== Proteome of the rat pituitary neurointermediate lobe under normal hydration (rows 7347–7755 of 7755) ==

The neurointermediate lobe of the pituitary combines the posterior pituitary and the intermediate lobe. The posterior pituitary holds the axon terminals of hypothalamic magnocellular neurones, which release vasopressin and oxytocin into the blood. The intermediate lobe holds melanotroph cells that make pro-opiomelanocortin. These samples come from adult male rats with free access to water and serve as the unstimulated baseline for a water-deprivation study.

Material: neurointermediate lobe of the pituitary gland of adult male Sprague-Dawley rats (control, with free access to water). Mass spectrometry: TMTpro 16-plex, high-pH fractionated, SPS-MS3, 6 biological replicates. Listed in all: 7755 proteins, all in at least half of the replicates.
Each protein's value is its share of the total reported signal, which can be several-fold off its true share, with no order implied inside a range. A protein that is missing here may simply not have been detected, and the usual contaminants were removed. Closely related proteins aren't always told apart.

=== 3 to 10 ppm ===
- A0A0G2K290 – Ig-like domain-containing protein
- A0A0G2K8T5 – Transcription factor BTF3
- Abca5 – Cholesterol transporter ABCA5
- Abcb11 – Bile salt export pump
- Abhd3 – Abhydrolase domain containing 3 (Predicted)
- Ablim3 – Actin-binding LIM protein family, member 3
- Acap3 – ArfGAP with coiled-coil, ankyrin repeat and PH domains 3
- Acot3 – Acyl-CoA thioesterase 3
- Adap2 – Arf-GAP with dual PH domain-containing protein 2
- Adarb1 – Adenosine deaminase, RNA-specific, B1, isoform CRA_d
- Adat2 – Deaminase domain-containing protein 1
- Adcy2 – Adenylate cyclase type 2
- Adgrb1 – Adhesion G protein-coupled receptor B1
- Adra2a – Alpha-2A adrenergic receptor
- Afap1 – Actin filament-associated protein 1
- Aifm3 – Apoptosis-inducing factor, mitochondria-associated 3
- Ak7 – Nucleoside-diphosphate kinase
- Alkbh6 – Alpha-ketoglutarate-dependent dioxygenase alkB homolog 6
- Alkbh7 – AlkB homolog 7
- Alox5 – Polyunsaturated fatty acid 5-lipoxygenase
- Amotl2 – Angiomotin-like protein 2
- Apba2 – Amyloid-beta A4 precursor protein-binding family A member 2
- Aqp11 – Aquaporin-11
- Arhgap27 – Rho GTPase-activating protein 27
- Arl14ep – ARL14 effector protein
- Armc4 – Armadillo repeat containing 4
- Asnsd1 – Asparagine synthetase domain-containing 1
- Atf1 – Atf1 protein
- Atg10 – Autophagy-related 10
- B3galt6 – Hexosyltransferase
- Bcan – Brevican core protein
- Bcl9l – B-cell CLL/lymphoma 9-like (Predicted), isoform CRA_a
- Bnip2 – BCL2-interacting protein 2
- Brd2 – Bromodomain-containing protein 2
- Brf1 – B-related factor 1
- Bst2 – Bone marrow stromal antigen 2
- C1d – Nuclear nucleic acid-binding protein C1D
- Cacng8 – Voltage-dependent calcium channel gamma-8 subunit
- Camk4 – Calcium/calmodulin-dependent protein kinase type IV
- Camkk2 – Calcium/calmodulin-dependent protein kinase kinase 2
- Capsl – Calcyphosine-like
- Casp9 – Caspase-9 CTD isoform
- Ccdc137 – LOC688298 protein
- Ccnt2 – Cyclin T2
- Ccp110 – Centriolar coiled-coil protein 110
- Cdadc1 – Cytidine and dCMP deaminase domain-containing 1
- Cdh26 – Cadherin 26
- Cdk4 – Cyclin-dependent kinase 4
- Cep104 – Centrosomal protein of 104 kDa
- Cep135 – Centrosomal protein 135
- Cept1 – Choline/ethanolaminephosphotransferase 1
- Cers1 – Ceramide synthase 1
- Chd3 – DNA helicase
- Chst14 – Carbohydrate sulfotransferase
- Cilp – Cartilage intermediate layer protein
- Clcn4 – Chloride channel protein
- Clec11a – C-type lectin domain family 11 member A
- Clp1 – Polyribonucleotide 5'-hydroxyl-kinase Clp1
- Clstn2 – Calsyntenin-2
- Clvs2 – Clavesin-2
- Cmc1 – COX assembly mitochondrial protein
- Coq10a – Coenzyme Q10A
- Cript – Cysteine-rich PDZ-binding protein
- Csrp2bp – Lysine acetyltransferase 14
- Cstf2t – Cleavage stimulation factor, 3' pre-RNA subunit 2, tau
- Cyct – Cytochrome c, testis-specific
- Cyp2t1 – Cytochrome P450 monooxygenase CYP2T1
- D3ZEP5 – Ig-like domain-containing protein
- Dagla – Diacylglycerol lipase-alpha
- Dapp1 – Dual adaptor for phosphotyrosine and 3-phosphoinositides 1 (Predicted)
- Dcaf13 – DDB1- and CUL4-associated factor 13
- Ddt – D-dopachrome tautomerase
- Ddx31 – RNA helicase
- Degs1 – Sphingolipid delta(4)-desaturase DES1
- Dennd3 – DENN domain-containing 3
- Dffa – Caspase-activated deoxyribonuclease inhibitor short form
- Dhrs2 – Dehydrogenase/reductase 2
- Dhx37 – DEAH-box helicase 37
- Dmac2 – Distal membrane-arm assembly complex protein 2
- Dnajc15 – DnaJ (Hsp40) homolog, subfamily C, member 15 (Predicted), isoform CRA_a
- Dph6 – Diphthine--ammonia ligase
- Dr1 – Protein Dr1
- Dusp12 – Dual specificity protein phosphatase 12
- Dxo – Decapping and exoribonuclease protein
- Dyrk3 – Dual-specificity kinase
- Eed – Embryonic ectoderm development
- Efhd1 – EF-hand domain family, member D1
- Eml5 – Echinoderm microtubule-associated protein-like 5
- Enpp4 – AP3A hydrolase
- Epha5 – Receptor protein-tyrosine kinase
- Epha8 – Receptor protein-tyrosine kinase
- Esam – Endothelial cell-selective adhesion molecule
- Esf1 – ESF1 homolog
- Etnk1 – Ethanolamine kinase 1
- Exoc3l2 – Exocyst complex component 3-like 2
- Extl3 – Exostoses (Multiple)-like 3, isoform CRA_a
- Eya3 – Eyes absent homolog
- F1LUI2 – Gp_dh_C domain-containing protein
- F1M4R1 – Ig-like domain-containing protein
- Fam13c – Family with sequence similarity 13, member C
- Fam160b2 – Fam160b2 protein
- Fam174a – Membrane protein FAM174A
- Fam83h – Family with sequence similarity 83, member H
- Fbxl17 – F-box and leucine-rich repeat protein 17
- Fbxl4 – F-box and leucine-rich repeat protein 4
- Fcrl2 – Fc receptor-like 2
- Flcn – Folliculin
- Flt1 – Soluble FLT-1
- Frzb – Frizzled-related protein 1
- Fzd3 – Frizzled-3 protein
- G3V8Z5 – Ig-like domain-containing protein
- Galnt3 – Polypeptide N-acetylgalactosaminyltransferase
- Gas2l1 – Growth arrest-specific 2 like 1 (Predicted), isoform CRA_a
- Gck – Phosphotransferase
- Ggnbp2 – Gametogenetin-binding protein 2
- Glmp – Glycosylated lysosomal membrane protein
- Gmfg – Glia maturation factor gamma
- Gna14 – G protein subunit alpha 14
- Gnptab – N-acetylglucosamine-1-phosphate transferase subunits alpha and beta
- Grb7 – Growth factor receptor-bound protein 7
- Grin1 – Glutamate receptor
- Gucy1a2 – Guanylate cyclase soluble subunit alpha-2
- Gykl1 – Glycerol kinase
- Hck – Tyrosine-protein kinase HCK
- Hcn2 – Potassium/sodium hyperpolarization-activated cyclic nucleotide-gated channel 2
- Hcn3 – Potassium/sodium hyperpolarization-activated cyclic nucleotide-gated channel 3
- Hdac4 – Histone deacetylase 4
- Ifit1lb – Interferon-induced protein with tetratricopeptide repeats 1B-like
- Ifitm2 – Interferon-induced transmembrane protein 2
- ifitm3 – Interferon-induced transmembrane protein 3
- Igsf1 – Immunoglobulin superfamily member 1
- Ing1 – Inhibitor of growth protein
- Ing4 – Inhibitor of growth protein
- Irag2 – Lymphoid-restricted membrane protein
- Jakmip3 – Janus kinase and microtubule-interacting protein 3
- Jmjd1c – Jumonji domain-containing 1C
- Kank3 – Ankyrin repeat domain 47 (Predicted)
- Kcnb1 – Potassium voltage-gated channel subfamily B member 1
- Kcnb2 – Potassium voltage-gated channel subfamily B member 2
- Kcnip3 – Calsenilin
- Kctd21 – Potassium channel tetramerization domain-containing 21
- Kdelr1 – ER lumen protein-retaining receptor 1
- Kdm5b – [Histone H3]-trimethyl-L-lysine(4) demethylase
- Kdr – Vascular endothelial growth factor receptor 2
- Khnyn – KH and NYN domain-containing
- Klf9 – Krueppel-like factor 9
- Kmt2a – Histone-lysine N-methyltransferase
- Krit1 – KRIT1, ankyrin repeat containing
- Lhfpl2 – LHFPL tetraspan subfamily member 2
- Lims2 – LIM and senescent cell antigen-like-containing domain protein
- LOC100912590 – GTP-binding protein 6 (putative)
- LOC103694210 – NACHT and WD repeat domain-containing protein 2-like
- LOC259246 – Rat (wistar) alpha-2u globulin mRNA
- LOC497666 – Vascular endothelial growth factor receptor 3
- LOC502176 – Ab1-331
- LOC688163 – Proline-rich 15-like
- LOC691083 – Thioesterase superfamily member 7
- Lrfn3 – Leucine-rich repeat and fibronectin type-III domain-containing protein 3
- Lrp5 – Low-density lipoprotein receptor-related protein
- Lyplal1 – Lysophospholipase-like 1
- M0R6W5 – Uncharacterized protein
- Mak16 – Protein MAK16 homolog
- Malt1 – MALT1 paracaspase
- Map3k13 – Mitogen-activated protein kinase kinase kinase 13
- Mast2 – Non-specific serine/threonine protein kinase
- Mbip – MAP3K12-binding inhibitory protein 1
- Mcl1 – Induced myeloid leukemia cell differentiation protein Mcl-1 homolog
- Mcrs1 – Microspherule protein 1
- Med12l – Mediator complex subunit 12L
- Med17 – Mediator of RNA polymerase II transcription subunit 17
- Med30 – Mediator complex subunit 30
- Metrnl – Meteorin-like protein
- Mettl9 – Methyltransferase-like protein 9
- MGC95208 – Uncharacterized protein C3orf38 homolog
- Mgrn1 – E3 ubiquitin-protein ligase MGRN1 isoform I
- Mkks – McKusick-Kaufman syndrome
- Mkrn1 – RING-type E3 ubiquitin transferase
- Mlkl – Mixed lineage kinase domain-like pseudokinase
- Mocs1 – GTP 3',8-cyclase
- Mon1b – Vacuolar fusion protein MON1 homolog
- Mospd1 – Motile sperm domain-containing protein 1
- Mrpl20 – Mitochondrial ribosomal protein L20
- Mrpl21 – Mitochondrial ribosomal protein L21
- Msl1 – MSL complex subunit 1
- Myh3 – Myosin-3
- Napepld – N-acyl-phosphatidylethanolamine-hydrolyzing phospholipase D
- Nat9 – N-acetyltransferase 9
- Ndnl2 – Ndnl2 protein
- Nedd1 – NEDD1 gamma-tubulin ring complex targeting factor
- Nfatc2 – Nuclear factor of activated T-cells, cytoplasmic, calcineurin-dependent 2 (Predicted), isoform CRA_b
- Ngdn – Neuroguidin
- Nkrfl – Uncharacterized protein
- Noa1 – MMR_HSR1 domain containing protein RGD1359460
- Npff – Pro-FMRFamide-related neuropeptide FF
- Nphp4 – Nephrocystin 4
- Nrf1 – Nrf1 protein
- Nrm – Nuclear envelope membrane protein
- Nsmaf – Neutral sphingomyelinase activation associated factor
- Ntan1 – N-terminal asparagine amidase
- Nudt15 – Nudix (Nucleoside diphosphate linked moiety X)-type motif 15 (Predicted)
- Nup188 – Nucleoporin 188
- Nupr1 – Nuclear protein 1
- Ostm1 – Osteoclastogenesis-associated transmembrane protein 1
- Paip2 – Polyadenylate-binding protein-interacting protein 2
- Pank2 – Pantothenate kinase 2
- Pard3b – Par-3 family cell polarity regulator beta
- Patl1 – Protein PAT1 homolog 1
- Pcdhga10 – Protocadherin gamma a10
- Pcdhga2 – Protocadherin gamma a2
- Pcolce – Pcolce protein
- Pde4a – Phosphodiesterase
- Peo1 – Progressive external ophthalmoplegia 1 homolog (Human) (Predicted)
- Phlda3 – Pleckstrin homology-like domain family A member 3
- Phlpp2 – PH domain and leucine-rich repeat protein phosphatase 2
- Pja1 – Praja ring finger ubiquitin ligase 1
- Pla2g2a – Phospholipase A2, membrane associated
- Plekhg3 – Pleckstrin homology and RhoGEF domain-containing G3
- Plscr4 – Phospholipid scramblase
- Pop7 – Ribonuclease P protein subunit p20
- Ppm1j – Protein phosphatase 1J
- Ppp1r13b – Protein phosphatase 1, regulatory subunit 13B
- Ppp1r16a – Protein phosphatase 1, regulatory subunit 16A
- Prkcq – Protein kinase C theta type
- Prr12 – Proline-rich 12
- Ptpre – Receptor-type tyrosine-protein phosphatase epsilon
- Rabif – Guanine nucleotide exchange factor MSS4
- Radil – RCG42648, isoform CRA_a
- Rai1 – Retinoic acid-induced 1
- Rasgrp2 – RAS guanyl releasing protein 2 (Calcium and DAG-regulated) (Predicted), isoform CRA_b
- Rbl2 – Retinoblastoma-like protein 2
- Rbm4b – RNA-binding protein 4B
- Rbms3 – RNA-binding motif, single stranded-interacting protein 3
- Rbx1 – E3 ubiquitin-protein ligase RBX1
- Rcbtb1 – RCC1 and BTB domain-containing protein 1
- Rell1 – RELT-like 1
- Rft1 – Protein RFT1 homolog
- Rftn1 – Raftlin lipid raft linker 1
- RGD1304694 – Uncharacterized protein KIAA0930 homolog
- RGD1306195 – GTP-binding nuclear protein Ran
- RGD1560191 – Zinc finger protein 62
- RGD1564142 – WDFY family member 4
- RGD1565247 – Unk-like zinc finger
- Rhbdf1 – Inactive rhomboid protein 1
- Rhoq – Rho-related GTP-binding protein RhoQ
- Rin2 – Ras and Rab interactor 2
- Rnf170 – E3 ubiquitin-protein ligase RNF170
- Robo2 – Roundabout guidance receptor 2
- Rpp38 – Ribonuclease P/MRP 38 subunit (Human)
- Rrp1b – Ribosomal RNA-processing 1B
- RT1-CE13 – RT1 class I, CE13
- RT1-Da – MHC class II antigen
- Rundc1 – RUN domain-containing 1
- S1pr1 – Sphingosine 1-phosphate receptor 1
- Samd4a – Protein Smaug homolog 1
- Scamp3 – Secretory carrier-associated membrane protein
- Selenot – Thioredoxin reductase-like selenoprotein T
- Setd6 – N-lysine methyltransferase SETD6
- Sez6l – Seizure-related 6 homolog-like
- Sh3rf1 – E3 ubiquitin-protein ligase SH3RF1
- Shd – Similar to src homology 2 domain-containing transforming protein D
- Siat7F – Sialyltransferase 7F
- Slc25a33 – LOC691431 protein
- Slc26a11 – Solute carrier family 26 member 11
- Slc35b4 – Solute carrier family 35 member B4
- Slc39a3 – Zinc transporter ZIP3
- Slc5a3 – Sodium myo-inositol transporter 1
- Slc6a9 – Sodium- and chloride-dependent glycine transporter 1
- Slc7a4 – Solute carrier family 7 (Cationic amino acid transporter, y+ system), member 4
- Slco3a1 – Solute carrier organic anion transporter family member 3A1
- Smc4 – Structural maintenance of chromosomes protein
- Smtn – RCG35999, isoform CRA_a
- Sned1 – Insulin responsive sequence DNA binding protein-1, isoform CRA_a
- Snip1 – Smad nuclear interacting protein 1
- Sod3 – Extracellular superoxide dismutase [Cu-Zn]
- Sp1 – Transcription factor Sp1
- Spint1 – Serine peptidase inhibitor, Kunitz type 1
- Srsf12 – Serine and arginine-rich-splicing factor 12
- St3gal2 – CMP-N-acetylneuraminate-beta-galactosamide-alpha-2,3-sialyltransferase 2
- St3gal5 – Lactosylceramide alpha-2,3-sialyltransferase
- Stac2 – SH3 and cysteine rich domain 2 (Predicted), isoform CRA_b
- Stard4 – StAR-related lipid transfer (START) domain containing 4 (Predicted)
- Stat5a – Signal transducer and activator of transcription
- Syvn1 – RING-type E3 ubiquitin transferase
- Tatdn3 – TatD DNase domain containing 3
- Tbc1d20 – TBC1 domain family, member 20
- Ten1 – RCG35178, isoform CRA_b
- Thbd – Thrombomodulin
- Tmc6 – Transmembrane channel-like protein
- Tmem260 – Transmembrane protein 260
- Tmem47 – Similar to transmembrane 4 superfamily member 10 (Predicted)
- Tmem50b – Transmembrane protein 50B
- Tmem59l – Transmembrane protein 59-like
- Tmem74b – Transmembrane protein 74B
- Tmsbl1 – Thymosin beta
- Tnks – Poly [ADP-ribose] polymerase
- Tprn – Taperin
- Trim9 – E3 ubiquitin-protein ligase TRIM9
- Trmt2a – RCG36750, isoform CRA_a
- Trmt6 – tRNA (adenine(58)-N(1))-methyltransferase non-catalytic subunit TRM6
- Ttc27 – Tetratricopeptide repeat protein 27
- Ttc33 – Similar to osmosis responsive factor (Predicted), isoform CRA_a
- Ttc5 – Tetratricopeptide repeat protein 5
- Tti2 – TELO2-interacting protein 2
- Tuba8 – Tubulin alpha-8 chain
- Tulp4 – Similar to tubby super-family protein (Predicted)
- Ube2g2 – Ube2g2 protein
- Ube3b – HECT-type E3 ubiquitin transferase
- Uevld – UEV and lactate/malate dehyrogenase domains
- Ugt1a7c – Ugt1a7c protein
- Uhrf2 – RING-type E3 ubiquitin transferase
- Usp31 – Ubiquitin-specific peptidase 31
- Usp38 – Ubiquitin-specific peptidase 38
- Utp6 – UTP6 small subunit processome component
- Vegfb – Vascular endothelial growth factor B
- Wdr4 – tRNA (guanine-N(7)-)-methyltransferase non-catalytic subunit WDR4
- Wee1 – Wee1-like protein kinase
- Wwp2 – E3 ubiquitin-protein ligase
- Zfp161 – Zinc finger protein 161
- Zfp2 – Zinc finger protein 2
- Zfp473 – Zinc finger protein 473
- Zfp869 – RCG38640, isoform CRA_a
- Zfp871 – Zinc finger protein 871
- Zfp933 – Zinc finger protein 933
- Znf414 – Zinc finger protein 414
- Zrsr2 – Zinc finger (CCCH type), RNA-binding motif and serine/arginine-rich 2

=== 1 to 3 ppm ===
- Abcd4 – ATP-binding cassette subfamily D member 4
- Abhd17c – Alpha/beta hydrolase domain-containing protein 17C
- Aff4 – AF4/FMR2 family, member 4
- Alox12 – Polyunsaturated fatty acid lipoxygenase ALOX12
- Ankzf1 – tRNA endonuclease ANKZF1
- Arhgap4 – Rho GTPase activating protein 4
- Cacna1s – Voltage-dependent L-type calcium channel subunit alpha
- Cadm4 – Cell adhesion molecule 4
- Card6 – Caspase recruitment domain family, member 6
- Casp2 – Caspase-2
- Ccdc177 – Coiled-coil domain-containing 177
- Ccnyl1 – Cyclin Y-like 1
- Cdk12 – Cyclin-dependent kinase 12
- Cds1 – Phosphatidate cytidylyltransferase 1
- Chst11 – Carbohydrate sulfotransferase
- Cntn6 – Contactin-6
- Dnhd1 – Dynein heavy chain domain 1
- Dvl3 – Dishevelled segment polarity protein 3
- Ep300 – E1A binding protein p300, isoform CRA_b
- Ephb4 – Receptor protein-tyrosine kinase
- Fads3 – Fatty acid desaturase 3
- Fcer1g – Fc receptor gamma-chain
- Fkbpl – FK506-binding protein-like
- Flrt1 – Fibronectin leucine-rich transmembrane protein 1
- Gabrb1 – Gamma-aminobutyric acid receptor subunit beta-1
- Gas1 – Growth arrest-specific 1
- Gbp5 – Guanylate-binding protein 5
- Gpn3 – GPN-loop GTPase 3
- Gprin2 – G protein-regulated inducer of neurite outgrowth 2
- Hira – Protein HIRA
- Itgbl1 – Integrin beta-like protein 1
- Kcna6 – Potassium voltage-gated channel subfamily A member 6
- Kpna5 – Importin subunit alpha-6
- Lin7a – Protein lin-7 homolog
- Lmbrd1 – Lysosomal cobalamin transport escort protein LMBD1
- LOC100233176 – GON7 subunit of KEOPS complex
- LOC100911383 – Uncharacterized LOC100911383
- LOC102556347 – Carbonyl reductase
- Lrrc58 – Leucine-rich repeat-containing 58
- M0RAZ1 – Ig-like domain-containing protein
- Mcm5 – DNA helicase
- Mks1 – Meckel syndrome type 1 protein homolog
- Mmgt1 – ER membrane protein complex subunit 5
- Morn4 – Neuroprotective protein 4
- Mzt1 – Mitotic spindle organizing protein 1
- Nagpa – N-acetylglucosamine-1-phosphodiester alpha-N-acetylglucosaminidase
- Neurl4 – G protein pathway suppressor 2 (Predicted)
- Noc4l – Nucleolar complex protein 4 homolog
- Otud7a – Ubiquitinyl hydrolase 1
- Pear1 – Platelet endothelial aggregation receptor 1
- Pex11a – Peroxisomal membrane protein 11A
- Pik3r2 – Phosphatidylinositol 3-kinase regulatory subunit beta
- Ptpru – Protein-tyrosine-phosphatase
- Rasgrp3 – RAS guanyl-releasing protein 3
- RGD1304587 – RGD1304587 protein
- RGD1310027 – Trinucleotide repeat-containing adaptor 6C
- RGD1312005 – Membrane integral NOTCH2-associated receptor 2
- RGD1312026 – Pseudopodium-enriched atypical kinase 1
- Rnf41 – E3 ubiquitin-protein ligase NRDP1
- Rragd – Ras-related GTP-binding protein
- Rrp9 – RNA, U3 small nucleolar interacting protein 2 (Predicted), isoform CRA_a
- Setx – Senataxin
- Shc2 – SHC-transforming protein 2
- Shroom4 – Shroom family member 4
- Slc13a4 – Sodium sulfate cotransporter-2
- Slc19a1 – Reduced folate transporter
- Slc35f1 – Solute carrier family 35, member F1
- Slc6a2 – Transporter
- Sorcs1 – Sortilin-related VPS10 domain-containing receptor 1
- Spire2 – Spire-type actin nucleation factor 2
- Stk36 – Serine/threonine kinase 36
- Sypl1 – Synaptophysin-like 1
- Szrd1 – SUZ RNA-binding domain-containing
- Tipin – TIMELESS-interacting protein
- Tmem63a – Transmembrane protein 63a
- Trafd1 – TRAF-type zinc finger domain-containing protein 1
- Ube2a – Ubiquitin-conjugating enzyme E2A
- Unc79 – Unc-79 homolog, NALCN channel complex subunit
- Vmac – Vimentin-type intermediate filament-associated coiled-coil protein
- Vps25 – Vacuolar protein-sorting-associated protein 25
- Wnk3 – Non-specific serine/threonine protein kinase
- Xpo6 – Exportin 6
- Zdhhc21 – Palmitoyltransferase
- Zfhx3 – Zinc finger homeobox 3